**Loss of Myc in mouse splenic follicular B cells activated with anti-IgM and IL-4 (1 to 246 of 1230)**

Follicular B cells were sorted from the spleens of Myc knockout and control mice and stimulated for 24 hours with plate-bound anti-IgM and IL-4. MYC is a transcription factor induced on lymphocyte activation that drives cell growth, ribosome biogenesis, metabolism and entry into the cell cycle. The comparison shows which parts of the activation-induced proteome depend on MYC.

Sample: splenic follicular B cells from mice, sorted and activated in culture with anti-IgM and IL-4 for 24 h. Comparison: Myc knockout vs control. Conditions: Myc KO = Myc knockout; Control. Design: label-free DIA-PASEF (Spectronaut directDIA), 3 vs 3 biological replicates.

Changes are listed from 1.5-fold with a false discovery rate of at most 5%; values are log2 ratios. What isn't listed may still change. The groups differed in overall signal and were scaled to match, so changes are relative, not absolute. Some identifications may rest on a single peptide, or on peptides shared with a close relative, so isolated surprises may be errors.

Of 8229 proteins compared, 416 were higher and 814 lower in “Myc KO” than in “Control”.

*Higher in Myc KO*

| Gene | Name | Log2 ratio | Consistent replicates | q |
| --- | --- | --- | --- | --- |
| Lef1 | Lymphoid enhancer-binding factor 1 | +5.6 | 3/3 | 3e-05 |
| Fas | Tumor necrosis factor receptor superfamily member 6 | +3.0 | 3/3 | 0.005 |
| Arf3 | ADP-ribosylation factor 3 | +2.9 | 2/2 | 0.03 |
| Pou2af1 | POU domain class 2-associating factor 1 | +2.7 | 3/3 | 0.0002 |
| Cenpe | Centromere-associated protein E | +2.7 | 2/2 | 0.007 |
| Castor1 | Cytosolic arginine sensor for mTORC1 subunit 1 | +2.7 | 3/3 | 0.005 |
| Hspb1 | Heat shock protein beta-1 | +2.5 | 2/2 | 0.009 |
| Dgat1 | Diacylglycerol O-acyltransferase 1 | +2.5 | 3/3 | 0.001 |
| Slc26a11 | Sodium-independent sulfate anion transporter | +2.4 | 2/2 | 0.02 |
| Mtcp1 | Protein p13 MTCP-1 | +2.4 | 3/3 | 0.003 |
| Fastk | Fas-activated serine/threonine kinase | +2.3 | 3/3 | 0.02 |
| Tchp | Trichoplein keratin filament-binding protein | +2.3 | 3/3 | 0.004 |
| Itgam | Integrin alpha-M | +2.2 | 3/3 | 0.002 |
| Alg14 | UDP-N-acetylglucosamine transferase subunit ALG14 | +2.2 | 3/3 | 0.005 |
| Ormdl3 | ORM1-like protein 3 | +2.2 | 3/3 | 0.008 |
| Gpx3 | Glutathione peroxidase 3 | +2.1 | 3/3 | 0.02 |
| Sipa1l2 | Signal-induced proliferation-associated 1-like protein 2 | +2.1 | 3/3 | 0.04 |
| Fam13b | Protein FAM13B | +2.0 | 3/3 | 0.004 |
| Tmem179b | Transmembrane protein 179B | +2.0 | 3/3 | 0.001 |
| Lag3 | Lymphocyte activation gene 3 protein | +2.0 | 3/3 | 0.03 |
| Amz2 | Archaemetzincin-2 | +2.0 | 2/2 | 0.03 |
| Pigv | GPI alpha-1,6-mannosyltransferase 2 | +1.9 | 3/3 | 0.03 |
| Q0VG49 | Uncharacterized protein C15orf61 homolog | +1.8 | 3/3 | 0.01 |
| Sec61a2 | Protein transport protein Sec61 subunit alpha isoform 2 | +1.8 | 2/2 | 0.03 |
| Chd9 | Chromodomain-helicase-DNA-binding protein 9 | +1.8 | 3/3 | 0.02 |
| Galm | Galactose mutarotase | +1.8 | 3/3 | 0.01 |
| Plaur | Urokinase plasminogen activator surface receptor | +1.7 | 3/3 | 0.002 |
| Ctsw | Cathepsin W | +1.7 | 3/3 | 0.01 |
| Actbl2 | Beta-actin-like protein 2 | +1.7 | 3/3 | 0.04 |
| Rab20 | Ras-related protein Rab-20 | +1.7 | 3/3 | 0.01 |
| Tgm2 | Protein-glutamine gamma-glutamyltransferase 2 | +1.7 | 3/3 | 0.0007 |
| Gem | GTP-binding protein GEM | +1.7 | 3/3 | 0.007 |
| Gnaz | Guanine nucleotide-binding protein G(z) subunit alpha | +1.7 | 2/2 | 0.003 |
| Adh1 | Alcohol dehydrogenase 1 | +1.7 | 3/3 | 0.03 |
| Tcf7 | Transcription factor 7 | +1.7 | 3/3 | 0.008 |
| Mcpt8 | Mast cell protease 8 | +1.7 | 3/3 | 0.04 |
| Ift25 | Intraflagellar transport protein 25 homolog | +1.6 | 3/3 | 0.007 |
| Wdr74 | WD repeat-containing protein 74 | +1.6 | 3/3 | 0.03 |
| Cd68 | Macrosialin | +1.6 | 3/3 | 0.009 |
| Svbp | Small vasohibin-binding protein | +1.6 | 3/3 | 0.007 |
| Ctse | Cathepsin E | +1.6 | 3/3 | 0.02 |
| Cd8b | T-cell surface glycoprotein CD8 beta chain | +1.6 | 3/3 | 0.002 |
| Arhgef12 | Rho guanine nucleotide exchange factor 12 | +1.6 | 3/3 | 0.004 |
| Gzmb | Granzyme B(G,H) | +1.5 | 3/3 | 0.005 |
| Dipk2a | Divergent protein kinase domain 2A | +1.5 | 3/3 | 0.01 |
| B4galt3 | Beta-1,4-galactosyltransferase 3 | +1.5 | 3/3 | 0.03 |
| Ifit1 | Antiviral innate immune response effector IFIT1 | +1.5 | 3/3 | 0.009 |
| Hsh2d | Hematopoietic SH2 domain-containing protein | +1.5 | 3/3 | 0.01 |
| Rasgef1b | Ras-GEF domain-containing family member 1B | +1.5 | 3/3 | 0.01 |
| Pfn2 | Profilin-2 | +1.4 | 3/3 | 0.05 |
| Ccr7 | C-C chemokine receptor type 7 | +1.4 | 3/3 | 0.002 |
| Arln | Sarcoplasmic/endoplasmic reticulum calcium ATPase regulator ARLN | +1.4 | 3/3 | 0.008 |
| Ccr5 | C-C chemokine receptor type 5 | +1.4 | 3/3 | 0.03 |
| Csgalnact2 | Chondroitin sulfate N-acetylgalactosaminyltransferase 2 | +1.4 | 3/3 | 0.004 |
| Hmga1 | High mobility group protein HMG-I/HMG-Y | +1.4 | 3/3 | 0.001 |
| Pxmp4 | Peroxisomal membrane protein 4 | +1.4 | 3/3 | 0.003 |
| Slc50a1 | Sugar transporter SWEET1 | +1.4 | 3/3 | 0.02 |
| Nfkbid | NF-kappa-B inhibitor delta | +1.4 | 3/3 | 0.005 |
| Tyk2 | Non-receptor tyrosine-protein kinase TYK2 | +1.4 | 3/3 | 0.0007 |
| H2bc14/H2bc18 | Histone H2B type 1-M | +1.4 | 3/3 | 0.01 |
| Runx1 | Runt-related transcription factor 1 | +1.4 | 3/3 | 0.0007 |
| Gpbp1l1 | Vasculin-like protein 1 | +1.4 | 3/3 | 0.005 |
| Atp6v1g2 | V-type proton ATPase subunit G 2 | +1.4 | 3/3 | 0.02 |
| Itgax | Integrin alpha-X | +1.4 | 3/3 | 0.004 |
| Cst3 | Cystatin-C | +1.3 | 3/3 | 0.01 |
| P01806 | Ig heavy chain V region 441 | +1.3 | 3/3 | 0.006 |
| Cox16 | Cytochrome c oxidase assembly protein COX16 homolog, mitochondrial | +1.3 | 3/3 | 0.008 |
| S100a13 | Protein S100-A13 | +1.3 | 3/3 | 0.02 |
| Gbp6 | Guanylate-binding protein 6 | +1.3 | 3/3 | 0.003 |
| Btnl1 | Butyrophilin-like protein 1 | +1.3 | 3/3 | 0.05 |
| Prg2 | Bone marrow proteoglycan | +1.3 | 3/3 | 0.04 |
| Stx11 | Syntaxin-11 | +1.3 | 3/3 | 0.008 |
| S100a10 | Protein S100-A10 | +1.3 | 3/3 | 0.004 |
| Slc4a2 | Anion exchange protein 2 | +1.2 | 3/3 | 0.01 |
| Rnasek | Ribonuclease kappa | +1.2 | 2/2 | 0.03 |
| Xdh | Xanthine dehydrogenase/oxidase | +1.2 | 3/3 | 0.006 |
| Mycb | Protein B-Myc | +1.2 | 2/2 | 0.03 |
| Trac | T-cell receptor alpha chain constant | +1.2 | 3/3 | 0.03 |
| Ubl5 | Ubiquitin-like protein 5 | +1.2 | 3/3 | 0.002 |
| Bcr | Breakpoint cluster region protein | +1.2 | 3/3 | 0.03 |
| Manea | Glycoprotein endo-alpha-1,2-mannosidase | +1.2 | 3/3 | 0.005 |
| Chic2 | Cysteine-rich hydrophobic domain-containing protein 2 | +1.2 | 2/2 | 0.05 |

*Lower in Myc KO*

| Gene | Name | Log2 ratio | Consistent replicates | q |
| --- | --- | --- | --- | --- |
| Eaf2 | ELL-associated factor 2 | -8.4 | 2/2 | 0.002 |
| Chaf1b | Chromatin assembly factor 1 subunit B | -4.4 | 2/2 | 0.0008 |
| Rassf7 | Ras association domain-containing protein 7 | -4.0 | 2/2 | 0.001 |
| Mgme1 | Mitochondrial genome maintenance exonuclease 1 | -3.7 | 2/2 | 0.02 |
| H2bc21 | Histone H2B type 2-E | -3.6 | 3/3 | 0.0002 |
| Igh-VJ558 | Ig heavy chain V region 108A | -3.1 | 3/3 | 0.0002 |
| Atp8b2 | Phospholipid-transporting ATPase ID | -3.1 | 3/3 | 0.009 |
| Zfand5 | AN1-type zinc finger protein 5 | -3.1 | 3/3 | 0.0002 |
| Polr3h | DNA-directed RNA polymerase III subunit RPC8 | -3.0 | 3/3 | 1e-05 |
| Mphosph9 | M-phase phosphoprotein 9 | -3.0 | 3/3 | 0.003 |
| Mydgf | Myeloid-derived growth factor | -3.0 | 3/3 | 0.0009 |
| Rnf4 | E3 ubiquitin-protein ligase RNF4 | -2.9 | 3/3 | 0.001 |
| Sh2b2 | SH2B adapter protein 2 | -2.9 | 3/3 | 0.001 |
| Ostc | Oligosaccharyltransferase complex subunit OSTC | -2.8 | 3/3 | 0.001 |
| Cep55 | Centrosomal protein of 55 kDa | -2.8 | 3/3 | 0.004 |
| Ptprcap | Protein tyrosine phosphatase receptor type C-associated protein | -2.7 | 3/3 | 0.0002 |
| Bbln | Bublin coiled-coil protein | -2.6 | 2/2 | 0.007 |
| Kif15 | Kinesin-like protein KIF15 | -2.6 | 2/2 | 0.002 |
| Uxt | Protein UXT | -2.6 | 3/3 | 0.002 |
| Lrig2 | Leucine-rich repeats and immunoglobulin-like domains protein 2 | -2.5 | 3/3 | 0.03 |
| Zwilch | Protein zwilch homolog | -2.5 | 3/3 | 0.001 |
| Orai3 | Protein orai-3 | -2.5 | 2/2 | 0.05 |
| Pclaf | PCNA-associated factor | -2.4 | 3/3 | 0.01 |
| Ccna2 | Cyclin-A2 | -2.4 | 2/2 | 0.01 |
| Ccdc91 | Coiled-coil domain-containing protein 91 | -2.4 | 3/3 | 0.03 |
| Tyms | Thymidylate synthase | -2.3 | 2/2 | 0.005 |
| Tent4a | Terminal nucleotidyltransferase 4A | -2.2 | 2/2 | 0.01 |
| Eef2k | Eukaryotic elongation factor 2 kinase | -2.2 | 3/3 | 0.001 |
| Ptma | Prothymosin alpha | -2.2 | 3/3 | 0.009 |
| Pycr1 | Pyrroline-5-carboxylate reductase 1, mitochondrial | -2.1 | 3/3 | 0.009 |
| Mrpl12 | Large ribosomal subunit protein bL12m | -2.1 | 3/3 | 0.0003 |
| Gpx7 | Glutathione peroxidase 7 | -2.1 | 3/3 | 0.03 |
| Cdk1 | Cyclin-dependent kinase 1 | -2.1 | 3/3 | 0.03 |
| Mtbp | Mdm2-binding protein | -2.1 | 3/3 | 0.001 |
| Mbnl3 | Muscleblind-like protein 3 | -2.1 | 2/2 | 0.003 |
| Aurkb | Aurora kinase B | -2.1 | 3/3 | 0.009 |
| Tacc3 | Transforming acidic coiled-coil-containing protein 3 | -2.0 | 3/3 | 0.009 |
| Alpl | Alkaline phosphatase, tissue-nonspecific isozyme | -2.0 | 2/2 | 0.007 |
| Usp22 | Ubiquitin carboxyl-terminal hydrolase 22 | -2.0 | 3/3 | 0.03 |
| Repin1 | DNA-binding protein REPIN1 | -2.0 | 3/3 | 0.01 |
| Senp5 | Sentrin-specific protease 5 | -2.0 | 2/2 | 0.01 |
| Wee1 | Wee1-like protein kinase | -2.0 | 3/3 | 0.002 |
| Slc6a6 | Sodium- and chloride-dependent taurine transporter | -2.0 | 2/2 | 0.01 |
| Rnf115 | E3 ubiquitin-protein ligase RNF115 | -1.9 | 2/2 | 0.01 |
| Bub1b | Mitotic checkpoint serine/threonine-protein kinase BUB1 beta | -1.9 | 3/3 | 0.01 |
| Tars3 | Threonine--tRNA ligase 2, cytoplasmic | -1.9 | 3/3 | 0.01 |
| Elk4 | ETS domain-containing protein Elk-4 | -1.9 | 3/3 | 0.003 |
| Tfpt | TCF3 fusion partner homolog | -1.9 | 3/3 | 0.02 |
| Fam222b | Protein FAM222B | -1.9 | 2/2 | 0.01 |
| Rad51 | DNA repair protein RAD51 homolog 1 | -1.9 | 3/3 | 0.01 |
| Jmjd4 | 2-oxoglutarate and iron-dependent oxygenase JMJD4 | -1.9 | 3/3 | 0.02 |
| Slc35f2 | Solute carrier family 35 member F2 | -1.9 | 2/2 | 0.01 |
| Camta2 | Calmodulin-binding transcription activator 2 | -1.9 | 3/3 | 0.02 |
| Dvl1 | Segment polarity protein dishevelled homolog DVL-1 | -1.9 | 3/3 | 0.007 |
| Gng5 | Guanine nucleotide-binding protein G(I)/G(S)/G(O) subunit gamma-5 | -1.9 | 3/3 | 0.02 |
| Jmjd8 | JmjC domain-containing protein 8 | -1.9 | 2/2 | 0.01 |
| Kif11 | Kinesin-like protein KIF11 | -1.9 | 3/3 | 0.0007 |
| Cd247 | T-cell surface glycoprotein CD3 zeta chain | -1.8 | 3/3 | 0.009 |
| Ercc1 | DNA excision repair protein ERCC-1 | -1.8 | 3/3 | 0.001 |
| Q9CRC3 | UPF0235 protein C15orf40 homolog | -1.8 | 3/3 | 0.002 |
| Traf5 | TNF receptor-associated factor 5 | -1.8 | 3/3 | 0.0002 |
| Bod1 | Biorientation of chromosomes in cell division protein 1 | -1.8 | 3/3 | 0.01 |
| Ydjc | Carbohydrate deacetylase | -1.8 | 2/2 | 0.009 |
| Ift80 | Intraflagellar transport protein 80 homolog | -1.8 | 2/2 | 0.02 |
| Bzw2 | eIF5-mimic protein 1 | -1.8 | 3/3 | 0.001 |
| Gsto1 | Glutathione S-transferase omega-1 | -1.8 | 3/3 | 0.0004 |
| Timm17a | Mitochondrial import inner membrane translocase subunit Tim17-A | -1.7 | 3/3 | 0.002 |
| Pou6f1 | POU domain, class 6, transcription factor 1 | -1.7 | 2/2 | 0.02 |
| Gnptg | N-acetylglucosamine-1-phosphotransferase subunit gamma | -1.7 | 2/2 | 0.004 |
| Txndc12 | Thioredoxin domain-containing protein 12 | -1.7 | 3/3 | 0.01 |
| Mbtps2 | Membrane-bound transcription factor site-2 protease | -1.7 | 3/3 | 0.03 |
| Fam111a | Serine protease FAM111A | -1.7 | 3/3 | 0.009 |
| Fam133b | Protein FAM133B | -1.7 | 3/3 | 0.01 |
| Rps20 | Small ribosomal subunit protein uS10 | -1.7 | 3/3 | 0.009 |
| Cfap298 | Cilia- and flagella-associated protein 298 | -1.7 | 3/3 | 0.002 |
| Nusap1 | Nucleolar and spindle-associated protein 1 | -1.7 | 2/2 | 0.03 |
| Ipo4 | Importin-4 | -1.7 | 3/3 | 0.0002 |
| Chek1 | Serine/threonine-protein kinase Chk1 | -1.7 | 3/3 | 0.01 |
| Cox10 | Protoheme IX farnesyltransferase, mitochondrial | -1.7 | 3/3 | 0.005 |
| Rtel1 | Regulator of telomere elongation helicase 1 | -1.6 | 3/3 | 0.009 |
| Gpatch4 | G patch domain-containing protein 4 | -1.6 | 3/3 | 0.002 |
| Chmp1b2 | Charged multivesicular body protein 1B2 | -1.6 | 3/3 | 0.02 |

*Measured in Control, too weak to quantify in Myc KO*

| Symbol | Protein name | Replicates detected |
| --- | --- | --- |
| Rarres2 | Retinoic acid receptor responder protein 2 | 3/3 |
| Dctd | Deoxycytidylate deaminase | 3/3 |
| Tomm6 | Mitochondrial import receptor subunit TOM6 homolog | 3/3 |
| Lrrc2 | Leucine-rich repeat-containing protein 2 | 3/3 |
| Ier3ip1 | Immediate early response 3-interacting protein 1 | 3/3 |
| Slc39a10 | Zinc transporter ZIP10 | 3/3 |
| Gatc | Glutamyl-tRNA(Gln) amidotransferase subunit C, mitochondrial | 3/3 |
| Nrp1 | Neuropilin-1 | 3/3 |
| Brsk2 | Serine/threonine-protein kinase BRSK2 | 3/3 |
| Lum | Lumican | 3/3 |
| Rtl8b | Q9D1CAAX box 1 homolog A (Human) | 3/3 |
| Slc26a2 | Sulfate transporter | 3/3 |
| Shcbp1 | SHC SH2 domain-binding protein 1 | 3/3 |
| Nek4 | Serine/threonine-protein kinase Nek4 | 3/3 |
| Ube2c | Ubiquitin-conjugating enzyme E2 C | 3/3 |
| Amd2/Amd1 | S-adenosylmethionine decarboxylase proenzyme 2 | 3/3 |
| Fanca | Fanconi anemia group A protein homolog | 3/3 |
| Tet3 | Methylcytosine dioxygenase TET3 | 3/3 |
| Akirin1 | Akirin-1 | 3/3 |
| Serpina6 | Corticosteroid-binding globulin | 3/3 |
| Fkbpl | FK506-binding protein-like | 3/3 |
| Kctd16 | BTB/POZ domain-containing protein KCTD16 | 3/3 |
| Pomt1 | Protein O-mannosyl-transferase 1 | 3/3 |
| Rsad1 | Radical S-adenosyl methionine domain-containing protein 1, mitochondrial | 3/3 |
| Casp8ap2 | CASP8-associated protein 2 | 3/3 |
| Ccdc167 | Coiled-coil domain-containing protein 167 | 3/3 |
| Cenph | Centromere protein H | 3/3 |
| Aloxe3 | Hydroperoxide isomerase ALOXE3 | 3/3 |
| Tmem242 | Transmembrane protein 242 | 3/3 |
| Hexim2 | Protein HEXIM2 | 3/3 |
| Myc | Myc proto-oncogene protein | 3/3 |
| Hpdl | 4-hydroxyphenylpyruvate dioxygenase-like protein | 3/3 |
| Cdkn2c | Cyclin-dependent kinase 4 inhibitor C | 3/3 |
| Fancg | Fanconi anemia group G protein homolog | 3/3 |
| Mcrip2 | MAPK regulated corepressor interacting protein 2 | 3/3 |
| Dtx3 | Probable E3 ubiquitin-protein ligase DTX3 | 3/3 |
| Kif20a | Kinesin-like protein KIF20A | 3/3 |
| Anks3 | Ankyrin repeat and SAM domain-containing protein 3 | 3/3 |
| Trmt12 | tRNA wybutosine-synthesizing protein 2 homolog | 3/3 |
| Pet117 | Protein PET117 homolog, mitochondrial | 3/3 |
| Birc5 | Baculoviral IAP repeat-containing protein 5 | 3/3 |
| Ankrd49 | Ankyrin repeat domain-containing protein 49 | 3/3 |
| Lysmd2 | LysM and putative peptidoglycan-binding domain-containing protein 2 | 3/3 |
| Dtl | Denticleless protein homolog | 3/3 |
| Nfix | Nuclear factor 1 X-type | 3/3 |
| Mex3d | RNA-binding protein MEX3D | 3/3 |
| Arhgap39 | Rho GTPase-activating protein 39 | 3/3 |
| Tpx2 | Targeting protein for Xklp2 | 3/3 |
| Ppef2 | Serine/threonine-protein phosphatase with EF-hands 2 | 3/3 |
| Wdr19 | WD repeat-containing protein 19 | 3/3 |
| Bbs9 | Protein PTHB1 | 3/3 |
| Ctdsp2 | Carboxy-terminal domain RNA polymerase II polypeptide A small phosphatase 2 | 3/3 |
| Elk1 | ETS domain-containing protein Elk-1 | 3/3 |
| Brca1 | Breast cancer type 1 susceptibility protein homolog | 3/3 |
| Slc43a2 | Large neutral amino acids transporter small subunit 4 | 3/3 |
| Arl15 | ADP-ribosylation factor-like protein 15 | 3/3 |
| Asb7 | Ankyrin repeat and SOCS box protein 7 | 3/3 |
| Bag2 | BAG family molecular chaperone regulator 2 | 3/3 |
| Tlcd2 | TLC domain-containing protein 2 | 3/3 |
| Ttk | Dual specificity protein kinase TTK | 3/3 |
| Scn7a | Sodium channel protein type 7 subunit alpha | 3/3 |
| Psmc3ip | Homologous-pairing protein 2 homolog | 3/3 |
| Cdc42bpb | Serine/threonine-protein kinase MRCK beta | 3/3 |
| Capsl | Calcyphosin-like protein | 3/3 |
| P2rx7 | P2X purinoceptor 7 | 3/3 |
| Ugt1a7 | UDP-glucuronosyltransferase 1A7 | 3/3 |
| B9d1 | B9 domain-containing protein 1 | 3/3 |
| Gfi1 | Zinc finger protein Gfi-1 | 3/3 |
| Cyren | Cell cycle regulator of non-homologous end joining | 3/3 |
| Dcaf17 | DDB1- and CUL4-associated factor 17 | 3/3 |
| Pdss1 | All trans-polyprenyl-diphosphate synthase PDSS1 | 3/3 |
| Tpcn2 | Two pore channel protein 2 | 3/3 |
| Pbk | Lymphokine-activated killer T-cell-originated protein kinase | 3/3 |
| Mtfp1 | Mitochondrial fission process protein 1 | 3/3 |
| Mfsd8 | Major facilitator superfamily domain-containing protein 8 | 3/3 |
| Lmbr1 | Limb region 1 protein | 3/3 |
| Rad54l | DNA repair and recombination protein RAD54-like | 3/3 |
| Bora | Protein aurora borealis | 3/3 |
| Pdik1l | Serine/threonine-protein kinase PDIK1L | 3/3 |
| Firrm | FIGNL1-interacting regulator of recombination and mitosis | 3/3 |
| Slc41a2 | Solute carrier family 41 member 2 | 3/3 |
| Cyb561d2 | Transmembrane reductase CYB561D2 | 3/3 |

Myc itself was detected only in control cells. Many proteins of DNA replication and mitosis are lower without Myc, including cyclin A2, thymidylate synthase, PCLAF, CHAF1B, KIF15 and CEP55, while PBK was not detected in the knockout, in line with a failure to enter the cell cycle; ribosomal proteins as a whole are slightly lower. A few myeloid proteins such as Itgam are higher, which may reflect a small share of non-B cells in the knockout preparations rather than a change within B cells.